Drosophila melanogaster BcDNA:GH11984 – Uncharacterized protein, isoform D [A0A1Z1CN86]

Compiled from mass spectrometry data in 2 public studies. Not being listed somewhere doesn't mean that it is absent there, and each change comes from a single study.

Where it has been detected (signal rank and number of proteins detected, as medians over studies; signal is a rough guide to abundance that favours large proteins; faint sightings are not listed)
- larva  no. 2200 of 5100 (2 studies, 1900 to 2600)
- prepupa  no. 3100 of 6900 (1 study)

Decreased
- Lsp2 knockdown vs control — Drosophila melanogaster prepupae — 3.8-fold (n=6)